# Chaetomium thermophilum CTHT_0041660 (L-asparaginase-like protein)

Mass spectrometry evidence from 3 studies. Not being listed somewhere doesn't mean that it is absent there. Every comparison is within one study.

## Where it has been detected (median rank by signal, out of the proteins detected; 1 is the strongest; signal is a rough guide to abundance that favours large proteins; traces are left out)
• mycelium	no. 990 of 3700 (1 study)
• cultured cells	no. 2000 of 5000 (1 study)

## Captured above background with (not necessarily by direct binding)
• Naa15 pull-down vs untagged wild-type control — IgG-Sepharose TAP pull-outs from mycelium of Chaetomium thermophilum — 2.4× (n=3)